# DBR1 (Lariat debranching enzyme) in Saccharomyces cerevisiae

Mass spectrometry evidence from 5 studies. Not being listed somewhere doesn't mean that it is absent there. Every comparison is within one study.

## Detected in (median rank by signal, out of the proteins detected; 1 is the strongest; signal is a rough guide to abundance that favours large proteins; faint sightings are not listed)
  cultured cells [rank 2300 of 3600 (3 studies, 960 to 2600)]

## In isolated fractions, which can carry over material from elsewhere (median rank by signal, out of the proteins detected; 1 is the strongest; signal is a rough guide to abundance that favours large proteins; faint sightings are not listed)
  cultured cells, 78,000 g pellet [rank 630 of 2800 (1 study)]
  cultured cells, 24,000 g pellet [rank 930 of 3400 (1 study)]
  cultured cells, 12,000 g pellet [rank 1000 of 3600 (1 study)]
  cultured cells, 1,000 g pellet [rank 1100 of 3900 (1 study)]
  cultured cells, 3,000 g pellet [rank 1100 of 3900 (1 study)]

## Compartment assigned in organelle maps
  nucleus [yeast cells]

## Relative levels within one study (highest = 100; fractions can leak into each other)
  fractions of cultured cells: 78,000 g pellet 100, 1,000 g pellet 92, 3,000 g pellet 87, 24,000 g pellet 70, down to cytosol 46

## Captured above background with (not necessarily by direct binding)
  FLAG-tagged Jlp2 pull-down vs HA-tagged Jlp2 control, in anti-FLAG pull-downs from Saccharomyces cerevisiae cells: 8.6× (n=4)